USP5 – Ubiquitin carboxyl-terminal hydrolase 5 in Homo sapiens [P45974] (entries 1 to 246 of 1230)

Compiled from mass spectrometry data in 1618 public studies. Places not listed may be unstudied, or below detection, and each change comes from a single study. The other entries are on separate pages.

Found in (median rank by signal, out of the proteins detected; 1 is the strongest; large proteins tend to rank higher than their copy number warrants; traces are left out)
oocytes [rank 76 of 1900 (1 study)]
Ewing sarcoma cells [rank 160 of 7300 (1 study)]
GSC456 glioblastoma stem cells [rank 160 of 7000 (1 study)]
iPSC-derived neuronal cells [rank 200 of 7600 (1 study)]
TT cells [rank 200 of 8100 (1 study)]
LS1034 cells [rank 200 of 7900 (1 study)]
germinal vesicle oocytes [rank 200 of 6000 (1 study)]
HFFF-TERT fibroblasts (Homo sapiens with human cytomegalovirus) [rank 200 of 5800 (1 study)]
premotor cortex [rank 160 of 3700 (1 study)]
medulloblastoma [rank 240 of 7700 (2 studies, 200 to 280)]
2-cell embryo [rank 220 of 6100 (1 study)]
perirhinal cortex [rank 190 of 4900 (1 study)]
urothelial tumor cells [rank 170 of 3700 (1 study)]
testis [rank 180 of 3900 (2 studies, 160 to 190)]
CaOV3 cells [rank 210 of 5000 (1 study)]
stem cell-derived cerebral organoids [rank 230 of 5600 (1 study)]
iPSC-derived neural cells [rank 280 of 8300 (1 study)]
medulloblastoma tumor [rank 290 of 8300 (1 study)]
RC-K8 cells [rank 280 of 7800 (1 study)]
fibroblasts (Homo sapiens with human cytomegalovirus) [rank 260 of 6600 (1 study)]
PNT1A cells [rank 240 of 5300 (1 study)]
SaOS-2 cells [rank 240 of 5400 (2 studies, 190 to 290)]
urothelial tumoroids [rank 210 of 3800 (1 study)]
CA1 region of hippocampus [rank 240 of 5300 (1 study)]
Ewing sarcoma xenograft tumors (Homo sapiens with Mus musculus) [rank 260 of 5600 (1 study)]
OCI-Ly1 cells [rank 310 of 7900 (1 study)]
cortical organoids [rank 240 of 4800 (5 studies, 220 to 280)]
pancreatic neuroendocrine neoplasm [rank 300 of 7000 (1 study)]
GP2d cells [rank 290 of 6200 (1 study)]
mammary epithelial and breast cancer cell lines [rank 240 of 4300 (1 study)]
SeAx cells [rank 220 of 3500 (1 study)]
entorhinal cortex [rank 260 of 4800 (1 study)]
iPSC-derived cortical neurons [rank 280 of 5500 (2 studies, 150 to 410)]
CHP-212 cells [rank 170 of 1900 (1 study)]
UPMM2 cells [rank 210 of 3000 (1 study)]
MKL-1 cells (Homo sapiens with Merkel cell polyomavirus) [rank 240 of 3900 (1 study)]
NT2-D1 cells [rank 270 of 4800 (1 study)]
RERF-LC-KJ cells [rank 220 of 3300 (1 study)]
metastatic pancreatic ductal adenocarcinoma tumor [rank 320 of 7000 (1 study)]
COR-L24 cells [rank 360 of 8500 (1 study)]
iPSC-derived neurons [rank 320 of 6800 (6 studies, 140 to 1300)]
dentate gyrus [rank 270 of 4900 (1 study)]
A549 cells (Homo sapiens with Influenza B virus) [rank 280 of 5300 (1 study)]
HEK293A cells [rank 260 of 4400 (1 study)]
paraganglioma [rank 230 of 3500 (1 study)]
UPMM3 cells [rank 230 of 3200 (1 study)]
Tig120 fibroblasts [rank 230 of 3500 (1 study)]
NB1 cells [rank 360 of 8300 (2 studies, 340 to 390)]
hippocampal graft (Homo sapiens with Mus musculus) [rank 350 of 7600 (1 study)]
high-grade glioma [rank 240 of 3500 (2 studies, 120 to 360)]
2102Ep cells [rank 230 of 3200 (1 study)]
LPS141 cells [rank 340 of 6600 (1 study)]
BT-20 cells [rank 330 of 6000 (2 studies, 300 to 350)]
lymphoblastoid cells [rank 250 of 3600 (2 studies, 170 to 330)]
A673 cells [rank 330 of 5900 (2 studies, 320 to 330)]
293T cells (Homo sapiens with Severe acute respiratory syndrome coronavirus 2) [rank 370 of 7600 (1 study)]
prefrontal cortex [rank 300 of 5000 (2 studies, 270 to 340)]
UPMD2 cells [rank 240 of 3200 (1 study)]
melanoma [rank 370 of 7300 (3 studies, 220 to 900)]
pluripotent stem cell-derived neurons [rank 280 of 4100 (1 study)]
hTERT RPE-1 cells [rank 370 of 7100 (3 studies, 340 to 540)]
GAMG cells [rank 360 of 7000 (2 studies, 360 to 370)]
KMS-34 cells [rank 300 of 4700 (1 study)]
LGG275 astrocytoma cells [rank 320 of 5300 (1 study)]
induced neurons [rank 340 of 5900 (5 studies, 180 to 560)]
LM2 cells [rank 390 of 7400 (1 study)]
H1299 cells [rank 390 of 7300 (3 studies, 230 to 450)]
U2OS cells [rank 320 of 5000 (19 studies, middle half 260 to 490)]
SK-N-SH cells (Homo sapiens with Severe acute respiratory syndrome coronavirus 2) [rank 310 of 4600 (1 study)]
placenta barrier model [rank 380 of 7000 (1 study)]
PL-21 cells [rank 350 of 5700 (1 study)]
CHME3 cells [rank 290 of 3800 (1 study)]
OPM-2 cells [rank 420 of 8100 (1 study)]
TEX cells [rank 390 of 6800 (1 study)]
HFFF-TERT fibroblasts [rank 400 of 6900 (2 studies, 380 to 420)]
differentiated neural progenitor cells [rank 370 of 5900 (1 study)]
tumor [rank 380 of 6200 (1 study)]
JeKo-1 cells [rank 360 of 5500 (1 study)]
bone marrow stromal stem cells [rank 290 of 3700 (1 study)]
SCaBER cells [rank 360 of 5400 (1 study)]
T-ALL cells [rank 420 of 7500 (1 study)]
red blood cells [rank 110 of 490 (9 studies, middle half 78 to 200)]
A549-hACE2 cells [rank 400 of 6700 (1 study)]
neural stem cells [rank 450 of 8400 (2 studies, 380 to 520)]
memory T cells [rank 370 of 5500 (1 study)]
A549-hACE2 cells (Homo sapiens with Severe acute respiratory syndrome coronavirus 2) [rank 400 of 6700 (1 study)]
reticulocytes [rank 170 of 1200 (1 study)]
hippocampus [rank 330 of 4100 (4 studies, 250 to 560)]
subplate [rank 150 of 830 (1 study)]
LS180 cells [rank 530 of 11000 (1 study)]
BT-474 cells [rank 390 of 5800 (4 studies, 190 to 780)]
dermal microvascular endothelial cells [rank 420 of 6700 (2 studies, 200 to 640)]
A549 cells (Homo sapiens with Influenza A virus) [rank 430 of 7100 (4 studies, 320 to 1500)]
LUHMES cells [rank 360 of 4700 (2 studies, 260 to 460)]
H4 cells [rank 370 of 5100 (1 study)]
SH-SY5Y cells [rank 440 of 7100 (16 studies, middle half 350 to 530)]
ovarian tumor [rank 450 of 7300 (3 studies, 400 to 660)]
cancer cell lines [rank 440 of 6900 (2 studies, 380 to 490)]
kidney tubular epithelial cells [rank 500 of 9200 (1 study)]
WaGa cells (Homo sapiens with Merkel cell polyomavirus) [rank 340 of 4200 (1 study)]
CD4+CCR6+ T cells [rank 370 of 5000 (1 study)]
SUIT-2.028 cells [rank 220 of 1700 (1 study)]
HFFF-TERT fibroblasts (Homo sapiens with Vaccinia virus) [rank 440 of 6900 (2 studies, 400 to 470)]
stem cell-derived cardiomyocyte aggregates [rank 330 of 4000 (1 study)]
temporal cortex [rank 370 of 4800 (2 studies, 260 to 480)]
naive T cells [rank 390 of 5400 (1 study)]
HFFF2 cells [rank 440 of 6700 (1 study)]
OVCAR-8 cells [rank 410 of 6000 (3 studies, 190 to 540)]
MNT-1 cells [rank 410 of 5800 (2 studies, 270 to 540)]
intestinal epithelial cell monolayers [rank 400 of 5500 (1 study)]
embryoid bodies [rank 460 of 7200 (1 study)]
iPS cells [rank 310 of 3400 (5 studies, 260 to 640)]
dental pulp stem cells [rank 360 of 4400 (1 study)]
spinal cord [rank 160 of 820 (1 study)]
astrocytes [rank 340 of 4000 (3 studies, 330 to 890)]
pancreatic cancer cell lines [rank 320 of 3500 (1 study)]
dermal lymphatic endothelial cells [rank 370 of 4600 (1 study)]
conventional CD4+ T cells [rank 300 of 3000 (1 study)]
JSQ-3 cells [rank 310 of 3300 (1 study)]
skin-derived mast cells [rank 350 of 4100 (1 study)]
LX-2 cells [rank 470 of 7300 (2 studies, 340 to 610)]
SW1463 cells [rank 510 of 8600 (1 study)]
ERα-CALUX cells [rank 380 of 4700 (1 study)]
internal thoracic artery endothelial cells [rank 310 of 3000 (1 study)]
iPSC-derived cardiac cells [rank 460 of 6800 (1 study)]
cerebral thrombus [rank 130 of 530 (1 study)]
BJ-5ta cells [rank 450 of 6400 (1 study)]
blastocyst [rank 430 of 5800 (1 study)]
pancreatic duct-like organoids [rank 410 of 5200 (2 studies, 350 to 460)]
IMR-32 cells [rank 320 of 3200 (1 study)]
SW1990 cells [rank 480 of 7000 (1 study)]
glioblastoma tumor [rank 320 of 3100 (1 study)]
A549 cells [rank 450 of 6200 (32 studies, middle half 390 to 510)]
MM.1S cells [rank 420 of 5400 (7 studies, 190 to 710)]
CD34+ hematopoietic stem/progenitor cells [rank 480 of 7000 (1 study)]
22Rv1 cells [rank 410 of 5100 (9 studies, middle half 340 to 610)]
SET-2 cells [rank 440 of 5900 (1 study)]
kidney tubulointerstitium [rank 480 of 6800 (1 study)]
NCI-H2030 cells [rank 440 of 5600 (2 studies, 390 to 480)]
cancer-associated fibroblasts [rank 480 of 6700 (2 studies, 460 to 500)]
UT-7 cells [rank 450 of 5900 (1 study)]
telencephalic organoids [rank 450 of 5900 (1 study)]
striatum [rank 170 of 840 (1 study)]
SNU-C5 cells (Homo sapiens with Escherichia coli) [rank 570 of 9100 (1 study)]
chronic lymphocytic leukemia cells [rank 370 of 3800 (3 studies, 310 to 560)]
A549 cells (Homo sapiens with Simian adenovirus Y25 with Severe acute respiratory syndrome coronavirus 2) [rank 480 of 6400 (1 study)]
organotypic epidermis [rank 490 of 6700 (1 study)]
endothelial colony forming cells [rank 540 of 8300 (1 study)]
mesenchymal stem cells [rank 470 of 6300 (3 studies, 430 to 590)]
carotid artery [rank 280 of 2200 (1 study)]
A-498 cells [rank 440 of 5300 (2 studies, 320 to 560)]
H9 embryonic stem cells [rank 410 of 4600 (1 study)]
NCI-H838 cells [rank 340 of 3100 (1 study)]
epidermis of skin equivalent [rank 370 of 3700 (1 study)]
Huh-7 Lunet cells [rank 320 of 2700 (1 study)]
ML-2 cells [rank 470 of 5800 (1 study)]
substantia nigra [rank 350 of 3200 (4 studies, 170 to 630)]
middle temporal gyrus [rank 350 of 3200 (1 study)]
WM239A cells [rank 520 of 7200 (1 study)]
MelJuSo cells [rank 440 of 5000 (2 studies, 360 to 510)]
thymus [rank 340 of 3100 (1 study)]
cardiac organoids [rank 450 of 5200 (2 studies, 430 to 470)]
adrenal medulla [rank 310 of 2400 (1 study)]
MOLT-4 cells [rank 460 of 5600 (2 studies, 260 to 670)]
NT2 cells [rank 490 of 6100 (2 studies, 440 to 530)]
PeTa cells [rank 380 of 3700 (1 study)]
brain microvascular endothelial cells [rank 440 of 4900 (5 studies, 380 to 890)]
dorsal subventricular zone [rank 180 of 770 (1 study)]
lung microvascular endothelial cells [rank 430 of 4600 (1 study)]
CD34+ bone marrow cells [rank 400 of 4100 (1 study)]
A2780 cells [rank 490 of 6100 (4 studies, 330 to 650)]
Merkel cell carcinoma xenograft tumor (Homo sapiens with Mus musculus) [rank 660 of 11000 (1 study)]
AC16 cells (Homo sapiens with Severe acute respiratory syndrome coronavirus 2) [rank 420 of 4400 (1 study)]
HUVEC-CS cells [rank 490 of 5900 (1 study)]
DAOY cells [rank 490 of 5900 (2 studies, 330 to 650)]
A375 cells [rank 470 of 5500 (15 studies, middle half 440 to 680)]
lateral ganglionic eminence [rank 180 of 770 (1 study)]
NLF cells [rank 380 of 3600 (1 study)]
SNU-C5 cells [rank 570 of 8000 (1 study)]
mitral valve [rank 350 of 3000 (1 study)]
Caco-2 cells (Homo sapiens with Severe acute respiratory syndrome coronavirus 2) [rank 460 of 5100 (4 studies, 320 to 520)]
HCT116 cells [rank 460 of 5100 (34 studies, middle half 350 to 570)]
U-87 MG cells [rank 460 of 5200 (4 studies, 360 to 700)]
brown adipocytes [rank 360 of 3100 (1 study)]
lentoid bodies [rank 610 of 8700 (1 study)]
cerebellar white matter [rank 190 of 890 (1 study)]
glioblastoma [rank 380 of 3400 (8 studies, middle half 330 to 570)]
KARPAS-45 cells [rank 380 of 3400 (1 study)]
cholangiocytes [rank 570 of 7500 (1 study)]
SCC13 cells [rank 430 of 4400 (1 study)]
HEK293 Flp-In cells [rank 600 of 8400 (1 study)]
cerebral organoids [rank 480 of 5400 (9 studies, middle half 400 to 670)]
NBL-S cells [rank 410 of 3900 (1 study)]
midbrain organoids [rank 440 of 4400 (2 studies, 180 to 690)]
MCF7 and T47D cells [rank 570 of 7400 (1 study)]
OCI-AML2 cells [rank 480 of 5200 (2 studies, 410 to 550)]
HLE-B3 cells [rank 450 of 4600 (1 study)]
iPSC-derived myoblasts [rank 510 of 5700 (1 study)]
1321N1 cells [rank 700 of 11000 (1 study)]
lymphoma cell lines [rank 640 of 9100 (1 study)]
NIH:OVCAR-3 cells [rank 470 of 4900 (1 study)]
NALM-6 cells [rank 610 of 8100 (1 study)]
iPSC-derived astrocytes (Homo sapiens with JC polyomavirus) [rank 590 of 7600 (1 study)]
SK-MEL-239 cells [rank 460 of 4700 (1 study)]
mobilized peripheral blood CD34+ cells [rank 610 of 8300 (1 study)]
peripheral blood mononuclear cells [rank 520 of 5900 (5 studies, 220 to 870)]
sensorimotor cortex [rank 380 of 3200 (1 study)]
bone marrow reticulocytes [rank 280 of 1700 (1 study)]
CD3+ T cells [rank 380 of 3100 (1 study)]
Panc 10.05 cells [rank 500 of 5500 (1 study)]
pheochromocytoma cells [rank 410 of 3600 (1 study)]
SD-1 cells [rank 520 of 5700 (1 study)]
peripheral blood leukocytes [rank 440 of 4100 (1 study)]
regulatory T cells [rank 380 of 3100 (1 study)]
MD55A3 cells [rank 600 of 7700 (1 study)]
cultured cancer cells [rank 630 of 8300 (1 study)]
A549 cells (Homo sapiens with Human adenovirus C serotype 5) [rank 520 of 5600 (1 study)]
HFFF2 cells (Homo sapiens with Human betaherpesvirus 5) [rank 570 of 6800 (1 study)]
IGROV1 cells [rank 500 of 5200 (1 study)]
iris [rank 360 of 2800 (1 study)]
Flp-In 293 cells [rank 610 of 7700 (1 study)]
HepAD38 cells [rank 460 of 4400 (1 study)]
iPSC-derived podocytes [rank 410 of 3400 (1 study)]
ARPE-19 cells [rank 570 of 6600 (2 studies, 510 to 620)]
ME-1 cells [rank 530 of 5800 (1 study)]
colon submucosa/wall [rank 380 of 3000 (1 study)]
prostate cancer cells [rank 590 of 7100 (3 studies, 26 to 1800)]
KYSE-270 cells [rank 640 of 8300 (1 study)]
PSN1 cells [rank 660 of 8900 (1 study)]
blood outgrowth endothelial cells [rank 640 of 8300 (1 study)]
skeletal muscle myotubes [rank 410 of 3400 (2 studies, 400 to 420)]
gingival fibroblasts (Homo sapiens with Human alphaherpesvirus 1) [rank 510 of 5200 (1 study)]
MCF7 cells [rank 450 of 4100 (38 studies, middle half 350 to 630)]
bladder cancer cell lines [rank 490 of 4900 (1 study)]
umbilical vein endothelial cells [rank 450 of 4100 (6 studies, 230 to 940)]
KM12L4a cells [rank 530 of 5600 (1 study)]
BLM cells [rank 620 of 7700 (1 study)]
prostate tumor xenograft [rank 280 of 1500 (1 study)]
bone marrow stromal cells [rank 380 of 2800 (2 studies, 250 to 500)]
iPSC-derived cardiomyocytes [rank 480 of 4600 (8 studies, middle half 380 to 780)]
ACHN cells [rank 420 of 3400 (1 study)]
skin fibroblasts [rank 460 of 4100 (9 studies, middle half 410 to 770)]
RKO cells [rank 520 of 5200 (9 studies, middle half 410 to 530)]
liver endothelial cells [rank 660 of 8400 (1 study)]
iPSC-derived dopaminergic neurons [rank 670 of 8800 (1 study)]
MDA-MB-468 cells [rank 540 of 5600 (5 studies, 330 to 1100)]